Saccharomyces cerevisiae Large ribosomal subunit protein eL36A (RPL36A)

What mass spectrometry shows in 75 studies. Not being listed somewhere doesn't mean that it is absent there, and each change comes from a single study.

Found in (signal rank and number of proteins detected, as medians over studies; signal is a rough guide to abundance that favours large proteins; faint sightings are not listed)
• cultured cells: #650 of 3200 (65 studies, middle half 290 to 1200)
• meiotic cells: #1600 of 2600 (1 study)

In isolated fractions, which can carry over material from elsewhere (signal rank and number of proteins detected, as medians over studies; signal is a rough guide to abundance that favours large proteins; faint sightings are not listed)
• cultured cells, 78,000 g pellet: #140 of 2800 (1 study)
• cultured cells, 24,000 g pellet: #240 of 3400 (1 study)
• cultured cells, 12,000 g pellet: #380 of 3600 (1 study)
• cultured cells, cytosol: #360 of 2600 (1 study)
• cultured cells, chromatin: #590 of 4000 (1 study)
• cultured cells, 1,000 g pellet: #590 of 3900 (1 study)
• cultured cells, 3,000 g pellet: #660 of 3900 (1 study)
• cultured cells, vacuoles: #470 of 2000 (1 study)
• cultured cells, 6,000 g pellet: #700 of 4000 (1 study)
• cultured cells, crude membranes: #880 of 3500 (1 study)

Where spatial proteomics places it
• ribosome: yeast cells

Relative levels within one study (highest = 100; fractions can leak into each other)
• fractions of cultured cells: crude membranes 100, carbonate-washed membranes 74, whole 41, ER membranes, Rtn1 immunoisolation 9
• fractions of cultured cells: 100 kDa filter retentate 100
• fractions of cultured cells: 78,000 g pellet 100, 24,000 g pellet 37, cytosol 24, 12,000 g pellet 23, down to 6,000 g pellet 14

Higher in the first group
• 0.45 mM H2O2 (15 min) vs untreated, monosome fraction [sucrose gradient fractions of formaldehyde-crosslinked cytoplasmic extracts from Saccharomyces cerevisiae BY4741 cells]: 3.1× (n=4)
• 10 mM 3-AT (15 min) vs untreated, monosome fraction [sucrose gradient fractions of formaldehyde-crosslinked cytoplasmic extracts from Saccharomyces cerevisiae BY4741 cells]: 21× (n=4)
• 2 h recovery vs YPE growth, wild type [Saccharomyces cerevisiae cells]: 1.6× (n=3)
• spe1 deletion vs wild type, both under 6 h nitrogen starvation [Saccharomyces cerevisiae BY4741 yeast cells]: 1.8× (n=4)

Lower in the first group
• tunicamycin (4 h) vs untreated [wild-type Saccharomyces cerevisiae cells grown in SCD medium]: 1.8× (n=4)
• tunicamycin (4 h) vs untreated, in rpn4 deletion cells [wild-type Saccharomyces cerevisiae cells grown in SCD medium]: 1.6× (n=4)
• 8 mM DTT (2 h) vs untreated [whole-cell homogenate of Saccharomyces cerevisiae (strain SSY122) cells grown in SCD medium]: 2.8× (n=3)
• 2 ug/ml tunicamycin (3 h) vs untreated [whole-cell homogenate of Saccharomyces cerevisiae (strain SSY122) cells grown in SCD medium]: 1.5× (n=3)
• ethanol vs glucose as carbon source, wild type [Saccharomyces cerevisiae cells]: 2.1× (n=4)
• FAS2 promoter and 5' UTR swap vs wild type [baker's yeast cells]: 1.8× (n=4)

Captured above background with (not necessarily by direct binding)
• Nhp2-myc pull-down vs control pull-down [anti-myc immunoprecipitates from Saccharomyces cerevisiae cells]: quantified only in Nhp2-myc IP (n=3)
• Myc-tagged wild-type Stm1 pull-down vs control pull-down [anti-Myc pull-downs from Saccharomyces cerevisiae cells]: quantified only in Stm1 WT (n=3)
• Stm1 pull-down vs GFP control pull-down [anti-c-Myc pull-downs from Saccharomyces cerevisiae cells treated with cycloheximide]: quantified only in Stm1 full-length (n=3)
• Stm1 deltaIDR pull-down vs GFP control pull-down [anti-c-Myc pull-downs from Saccharomyces cerevisiae cells treated with cycloheximide]: quantified only in Stm1 deltaIDR (n=3)
• Prp43-TAP pull-down vs untagged control pull-down [TAP pull-downs from Saccharomyces cerevisiae BY4741 cells grown in YPD]: 20× (n=4)
• FLAG-tagged Jlp2 pull-down vs HA-tagged Jlp2 control [anti-FLAG pull-downs from Saccharomyces cerevisiae cells]: 6.6× (n=4)